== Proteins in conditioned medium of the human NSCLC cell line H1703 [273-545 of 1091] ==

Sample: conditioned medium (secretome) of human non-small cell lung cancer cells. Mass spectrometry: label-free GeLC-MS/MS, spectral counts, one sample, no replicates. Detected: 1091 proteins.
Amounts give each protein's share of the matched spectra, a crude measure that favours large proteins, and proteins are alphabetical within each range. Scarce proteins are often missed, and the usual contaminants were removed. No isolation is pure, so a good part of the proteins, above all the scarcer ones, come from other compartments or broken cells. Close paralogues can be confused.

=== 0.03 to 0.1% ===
ATP-binding cassette sub-family E member 1 (ABCE1) [P61221]
Putative protein-lysine deacylase ABHD14B (ABHD14B) [Q96IU4]
3-ketoacyl-CoA thiolase, mitochondrial (ACAA2) [P42765]
Acetyl-CoA acetyltransferase, cytosolic (ACAT2) [Q9BWD1]
Cytosolic acyl coenzyme A thioester hydrolase (ACOT7) [O00154]
Low molecular weight phosphotyrosine protein phosphatase (ACP1) [P24666]
Disintegrin and metalloproteinase domain-containing protein 10 (ADAM10) [O14672]
Adhesion G protein-coupled receptor L2 (ADGRL2) [O95490]
Activator of 90 kDa heat shock protein ATPase homolog 1 (AHSA1) [O95433]
Adenylate kinase 2, mitochondrial (AK2) [P54819]
Aldo-keto reductase family 1 member A1 (AKR1A1) [P14550]
Aldo-keto reductase family 1 member B1 (AKR1B1) [P15121]
Acidic leucine-rich nuclear phosphoprotein 32 family member A (ANP32A) [P39687]
Acidic leucine-rich nuclear phosphoprotein 32 family member B (ANP32B) [Q92688]
AP-2 complex subunit alpha-1 (AP2A1) [O95782]
Acylamino-acid-releasing enzyme (APEH) [P13798]
Coatomer subunit delta (ARCN1) [P48444]
Actin-related protein 2/3 complex subunit 1B (ARPC1B) [O15143]
Actin-related protein 2/3 complex subunit 3 (ARPC3) [O15145]
Asparagine synthetase [glutamine-hydrolyzing] (ASNS) [P08243]
BAG family molecular chaperone regulator 3 (BAG3) [O95817]
Bleomycin hydrolase (BLMH) [Q13867]
Biotinidase (BTD) [P43251]
Mitotic checkpoint protein BUB3 (BUB3) [O43684]
Calumenin (CALU) [O43852]
Soluble calcium-activated nucleotidase 1 (CANT1) [Q8WVQ1]
Carbonyl reductase [NADPH] 1 (CBR1) [P16152]
CD9 antigen (CD9) [P21926]
Hsp90 co-chaperone Cdc37 (CDC37) [Q16543]
Creatine kinase B-type (CKB) [P12277]
Chloride intracellular channel protein 4 (CLIC4) [Q9Y696]
Clathrin light chain A (CLTA) [P09496]
Clustered mitochondria protein homolog (CLUH) [O75153]
CCHC-type zinc finger nucleic acid binding protein (CNBP) [P62633]
Calponin-2 (CNN2) [Q99439]
Coatomer subunit beta (COPB1) [P53618]
Coatomer subunit beta' (COPB2) [P35606]
COP9 signalosome complex subunit 2 (COPS2) [P61201]
COP9 signalosome complex subunit 4 (COPS4) [Q9BT78]
Coronin-1B (CORO1B) [Q9BR76]
Cysteine-rich motor neuron 1 protein (CRIM1) [Q9NZV1]
Adapter molecule crk (CRK) [P46108]
Cystatin-C (CST3) [P01034]
Cathepsin D (CTSD) [P07339]
Procathepsin L (CTSL) [P07711]
Cytoplasmic FMR1-interacting protein 1 (CYFIP1) [Q7L576]
CYFIP-related Rac1 interactor B (CYRIB) [Q9NUQ9]
Drebrin (DBN1) [Q16643]
Discoidin, CUB and LCCL domain-containing protein 2 (DCBLD2) [Q96PD2]
D-dopachrome decarboxylase (DDT) [P30046]
Probable ATP-dependent RNA helicase DDX17 (DDX17) [Q92841]
ATP-dependent RNA helicase DHX15 (DHX15) [O43143]
DnaJ homolog subfamily B member 11 (DNAJB11) [Q9UBS4]
DNA (cytosine-5)-methyltransferase 1 (DNMT1) [P26358]
Dipeptidyl peptidase 3 (DPP3) [Q9NY33]
Destrin (DSTN) [P60981]
Deoxyuridine 5'-triphosphate nucleotidohydrolase, mitochondrial (DUT) [P33316]
Early endosome antigen 1 (EEA1) [Q15075]
Elongation factor 1-beta (EEF1B2) [P24534]
Elongation factor 1-delta (EEF1D) [P29692]
Eukaryotic translation elongation factor 1 epsilon-1 (EEF1E1) [O43324]
EF-hand domain-containing protein D2 (EFHD2) [Q96C19]
Eukaryotic translation initiation factor 1A, X-chromosomal (EIF1AX) [P47813]
Eukaryotic translation initiation factor 2A (EIF2A) [Q9BY44]
Eukaryotic translation initiation factor 2 subunit 1 (EIF2S1) [P05198]
Eukaryotic translation initiation factor 3 subunit E (EIF3E) [P60228]
Eukaryotic translation initiation factor 3 subunit G (EIF3G) [O75821]
Eukaryotic translation initiation factor 3 subunit I (EIF3I) [Q13347]
Eukaryotic translation initiation factor 3 subunit L (EIF3L) [Q9Y262]
Eukaryotic initiation factor 4A-III (EIF4A3) [P38919]
Eukaryotic translation initiation factor 4B (EIF4B) [P23588]
Eukaryotic translation initiation factor 4H (EIF4H) [Q15056]
ELAV-like protein 1 (ELAVL1) [Q15717]
Endoplasmic reticulum aminopeptidase 2 (ERAP2) [Q6P179]
Enhancer of rudimentary homolog (ERH) [P84090]
Endoplasmic reticulum resident protein 29 (ERP29) [P30040]
Eukaryotic peptide chain release factor subunit 1 (ETF1) [P62495]
Protocadherin Fat 1 (FAT1) [Q14517]
Farnesyl pyrophosphate synthase (FDPS) [P14324]
Peptidyl-prolyl cis-trans isomerase FKBP10 (FKBP10) [Q96AY3]
Peptidyl-prolyl cis-trans isomerase FKBP3 (FKBP3) [Q00688]
Far upstream element-binding protein 1 (FUBP1) [Q96AE4]
RNA-binding protein FUS (FUS) [P35637]
Ras GTPase-activating protein-binding protein 1 (G3BP1) [Q13283]
Glucose-6-phosphate 1-dehydrogenase (G6PD) [P11413]
Trifunctional purine biosynthetic protein adenosine-3 (GART) [P22102]
Lactoylglutathione lyase (GLO1) [Q04760]
Glyoxalase domain-containing protein 4 (GLOD4) [Q9HC38]
Glutaredoxin-3 (GLRX3) [O76003]
Golgi membrane protein 1 (GOLM1) [Q8NBJ4]
Growth factor receptor-bound protein 2 (GRB2) [P62993]
Glutathione reductase, mitochondrial (GSR) [P00390]
Glutathione S-transferase omega-1 (GSTO1) [P78417]
Glutathione S-transferase P (GSTP1) [P09211]
Hepatoma-derived growth factor (HDGF) [P51858]
Hexokinase-1 (HK1) [P19367]
HLA class I histocompatibility antigen, A alpha chain (HLA-A) [P04439]
Heterogeneous nuclear ribonucleoprotein F (HNRNPF) [P52597]
Heterogeneous nuclear ribonucleoprotein H (HNRNPH1) [P31943]
Heterogeneous nuclear ribonucleoprotein U-like protein 1 (HNRNPUL1) [Q9BUJ2]
Hypoxanthine-guanine phosphoribosyltransferase (HPRT1) [P00492]
10 kDa heat shock protein, mitochondrial (HSPE1) [P61604]
Serine protease HTRA1 (HTRA1) [Q92743]
E3 ubiquitin-protein ligase HUWE1 (HUWE1) [Q7Z6Z7]
Isoleucine--tRNA ligase, cytoplasmic (IARS1) [P41252]
Insulin-degrading enzyme (IDE) [P14735]
Isocitrate dehydrogenase [NADP] cytoplasmic (IDH1) [O75874]
Insulin-like growth factor-binding protein 3 (IGFBP3) [P17936]
Insulin-like growth factor-binding protein 4 (IGFBP4) [P22692]
Inositol monophosphatase 1 (IMPA1) [P29218]
Inosine-5'-monophosphate dehydrogenase 2 (IMPDH2) [P12268]
Importin-7 (IPO7) [O95373]
Importin-9 (IPO9) [Q96P70]
Integrin alpha-3 (ITGA3) [P26006]
Integrin beta-1 (ITGB1) [P05556]
Far upstream element-binding protein 2 (KHSRP) [Q92945]
Kinesin-1 heavy chain (KIF5B) [P33176]
Importin subunit alpha-1 (KPNA2) [P52292]
Keratin, type II cytoskeletal 8 (KRT8) [P05787]
Kinectin (KTN1) [Q86UP2]
Laminin subunit alpha-2 (LAMA2) [P24043]
Cytosol aminopeptidase (LAP3) [P28838]
Leucine--tRNA ligase, cytoplasmic (LARS1) [Q9P2J5]
Galectin-1 (LGALS1) [P09382]
Galectin-3-binding protein (LGALS3BP) [Q08380]
Legumain (LGMN) [Q99538]
Vesicular integral-membrane protein VIP36 (LMAN2) [Q12907]
Leucyl-cystinyl aminopeptidase (LNPEP) [Q9UIQ6]
Low-density lipoprotein receptor-related protein 6 (LRP6) [O75581]
Leucine-rich repeat flightless-interacting protein 1 (LRRFIP1) [Q32MZ4]
Latent-transforming growth factor beta-binding protein 3 (LTBP3) [Q9NS15]
Protein mago nashi homolog 2 (MAGOHB) [Q96A72]
Alpha-mannosidase 2 (MAN2A1) [Q16706]
Cell surface glycoprotein MUC18 (MCAM) [P43121]
DNA replication licensing factor MCM2 (MCM2) [P49736]
DNA replication licensing factor MCM3 (MCM3) [P25205]
DNA replication licensing factor MCM4 (MCM4) [P33991]
Malate dehydrogenase, cytoplasmic (MDH1) [P40925]
NAD-dependent malic enzyme, mitochondrial (ME2) [P23368]
Lactadherin (MFGE8) [Q08431]
Macrophage migration inhibitory factor (MIF) [P14174]
Multiple inositol polyphosphate phosphatase 1 (MINPP1) [Q9UNW1]
C-type mannose receptor 2 (MRC2) [Q9UBG0]
S-methyl-5'-thioadenosine phosphorylase (MTAP) [Q13126]
Exosome RNA helicase MTR4 (MTREX) [P42285]
Myosin light polypeptide 6 (MYL6) [P60660]
Nascent polypeptide-associated complex subunit alpha (NACA) [Q13765]
Nck-associated protein 1 (NCKAP1) [Q9Y2A7]
Neurolysin, mitochondrial (NLN) [Q9BYT8]
NAD(P)H dehydrogenase [quinone] 1 (NQO1) [P15559]
Cleavage and polyadenylation specificity factor subunit 5 (NUDT21) [O43809]
Obg-like ATPase 1 (OLA1) [Q9NTK5]
Noelin (OLFM1) [Q99784]
Ubiquitin thioesterase OTUB1 (OTUB1) [Q96FW1]
Prolyl 3-hydroxylase 1 (P3H1) [Q32P28]
Peptidyl-glycine alpha-amidating monooxygenase (PAM) [P19021]
Poly [ADP-ribose] polymerase 1 (PARP1) [P09874]
Poly(rC)-binding protein 1 (PCBP1) [Q15365]
Protein-L-isoaspartate(D-aspartate) O-methyltransferase (PCMT1) [P22061]
28 kDa heat- and acid-stable phosphoprotein (PDAP1) [Q13442]
Programmed cell death protein 6 (PDCD6) [O75340]
Platelet-derived growth factor receptor alpha (PDGFRA) [P16234]
Phosphatidylethanolamine-binding protein 1 (PEBP1) [P30086]
Xaa-Pro dipeptidase (PEPD) [P12955]
Prefoldin subunit 2 (PFDN2) [Q9UHV9]
Phosphatidylinositol transfer protein beta isoform (PITPNB) [P48739]
Inorganic pyrophosphatase (PPA1) [Q15181]
Peptidyl-prolyl cis-trans isomerase-like 1 (PPIL1) [Q9Y3C6]
Serine/threonine-protein phosphatase 2A catalytic subunit alpha isoform (PPP2CA) [P67775]
Lysosomal Pro-X carboxypeptidase (PRCP) [P42785]
Thioredoxin-dependent peroxide reductase, mitochondrial (PRDX3) [P30048]
Peroxiredoxin-4 (PRDX4) [Q13162]
Prolyl endopeptidase (PREP) [P48147]
Vitamin K-dependent protein S (PROS1) [P07225]
Proteasome subunit alpha type-2 (PSMA2) [P25787]
Proteasome subunit alpha type-3 (PSMA3) [P25788]
Proteasome subunit alpha type-4 (PSMA4) [P25789]
Proteasome subunit alpha type-5 (PSMA5) [P28066]
Proteasome subunit alpha type-7 (PSMA7) [O14818]
Proteasome subunit beta type-1 (PSMB1) [P20618]
Proteasome subunit beta type-2 (PSMB2) [P49721]
Proteasome subunit beta type-3 (PSMB3) [P49720]
Proteasome subunit beta type-5 (PSMB5) [P28074]
Proteasome subunit beta type-7 (PSMB7) [Q99436]
Proteasome subunit beta type-8 (PSMB8) [P28062]
Proteasome subunit beta type-9 (PSMB9) [P28065]
26S proteasome regulatory subunit 6B (PSMC4) [P43686]
26S proteasome regulatory subunit 8 (PSMC5) [P62195]
26S proteasome non-ATPase regulatory subunit 1 (PSMD1) [Q99460]
26S proteasome non-ATPase regulatory subunit 11 (PSMD11) [O00231]
26S proteasome non-ATPase regulatory subunit 3 (PSMD3) [O43242]
26S proteasome non-ATPase regulatory subunit 6 (PSMD6) [Q15008]
Proteasome activator complex subunit 1 (PSME1) [Q06323]
Polypyrimidine tract-binding protein 1 (PTBP1) [P26599]
Prostaglandin-H2 D-isomerase (PTGDS) [P41222]
Prostaglandin E synthase 3 (PTGES3) [Q15185]
Prothymosin alpha (PTMA) [P06454]
Glycogen phosphorylase, brain form (PYGB) [P11216]
Ras-related protein Rab-11B (RAB11B) [Q15907]
UV excision repair protein RAD23 homolog B (RAD23B) [P54727]
GTP-binding nuclear protein Ran (RAN) [P62826]
Arginine--tRNA ligase, cytoplasmic (RARS1) [P54136]
RNA-binding protein 8A (RBM8A) [Q9Y5S9]
ATP-dependent DNA helicase Q1 (RECQL) [P46063]
Transforming protein RhoA (RHOA) [P61586]
RNA-binding protein RO60 (RO60) [P10155]
Large ribosomal subunit protein eL30 (RPL30) [P62888]
Small ribosomal subunit protein uS17 (RPS11) [P62280]
Small ribosomal subunit protein eS12 (RPS12) [P25398]
Small ribosomal subunit protein uS9 (RPS16) [P62249]
Small ribosomal subunit protein eS17 (RPS17) [P08708]
Small ribosomal subunit protein uS13 (RPS18) [P62269]
Small ribosomal subunit protein eS19 (RPS19) [P39019]
Small ribosomal subunit protein eS21 (RPS21) [P63220]
Small ribosomal subunit protein eS27 (RPS27) [P42677]
Small ribosomal subunit protein eS1 (RPS3A) [P61247]
Small ribosomal subunit protein eS4, X isoform (RPS4X) [P62701]
RNA transcription, translation and transport factor protein (RTRAF) [Q9Y224]
Secernin-1 (SCRN1) [Q12765]
Syntenin-1 (SDCBP) [O00560]
45 kDa calcium-binding protein (SDF4) [Q9BRK5]
Protein transport protein Sec23A (SEC23A) [Q15436]
Protein transport protein Sec24C (SEC24C) [P53992]
Septin-11 (SEPTIN11) [Q9NVA2]
Protein SET (SET) [Q01105]
Seizure 6-like protein 2 (SEZ6L2) [Q6UXD5]
Splicing factor 3A subunit 1 (SF3A1) [Q15459]
Splicing factor 3A subunit 3 (SF3A3) [Q12874]
Splicing factor 3B subunit 2 (SF3B2) [Q13435]
Adapter SH3BGRL (SH3BGRL) [O75368]
S-phase kinase-associated protein 1 (SKP1) [P63208]
Structural maintenance of chromosomes protein 1A (SMC1A) [Q14683]
Structural maintenance of chromosomes protein 3 (SMC3) [Q9UQE7]
Spermine synthase (SMS) [P52788]
Staphylococcal nuclease domain-containing protein 1 (SND1) [Q7KZF4]
U5 small nuclear ribonucleoprotein 200 kDa helicase (SNRNP200) [O75643]
C-Jun-amino-terminal kinase-interacting protein 4 (SPAG9) [O60271]
Hsc70-interacting protein (ST13) [P50502]
Activated RNA polymerase II transcriptional coactivator p15 (SUB1) [P53999]
TATA-binding protein-associated factor 2N (TAF15) [Q92804]
Transaldolase (TALDO1) [P37837]
Tubulin-specific chaperone A (TBCA) [O75347]
Tissue factor pathway inhibitor (TFPI) [P10646]
Transforming growth factor beta-1 proprotein (TGFB1) [P01137]
Trans-Golgi network integral membrane protein 2 (TGOLN2) [O43493]
Thimet oligopeptidase (THOP1) [P52888]
Metalloproteinase inhibitor 2 (TIMP2) [P16035]
TP53-binding protein 1 (TP53BP1) [Q12888]
Quinone oxidoreductase PIG3 (TP53I3) [Q53FA7]
Tropomyosin alpha-4 chain (TPM4) [P67936]
Translationally-controlled tumor protein (TPT1) [P13693]
Transcription intermediary factor 1-beta (TRIM28) [Q13263]
Translin (TSN) [Q15631]
Tubulin beta chain (TUBB) [P07437]
Thioredoxin (TXN) [P10599]
Thioredoxin-like protein 1 (TXNL1) [O43396]
Splicing factor U2AF 65 kDa subunit (U2AF2) [P26368]
SUMO-activating enzyme subunit 2 (UBA2) [Q9UBT2]
SUMO-conjugating enzyme UBC9 (UBE2I) [P63279]
Ubiquitin-conjugating enzyme E2 L3 (UBE2L3) [P68036]
Ubiquitin-conjugating enzyme E2 N (UBE2N) [P61088]
E3 ubiquitin-protein ligase UBR4 (UBR4) [Q5T4S7]
Ubiquitin carboxyl-terminal hydrolase 14 (USP14) [P54578]
Valine--tRNA ligase (VARS1) [P26640]
Vacuolar protein sorting-associated protein 26A (VPS26A) [O75436]
Vacuolar protein sorting-associated protein 29 (VPS29) [Q9UBQ0]
Tryptophan--tRNA ligase, cytoplasmic (WARS1) [P23381]
WD repeat-containing protein 5 (WDR5) [P61964]
Exportin-1 (XPO1) [O14980]
Y-box-binding protein 1 (YBX1) [P67809]
14-3-3 protein beta/alpha (YWHAB) [P31946]
14-3-3 protein eta (YWHAH) [Q04917]
14-3-3 protein theta (YWHAQ) [P27348]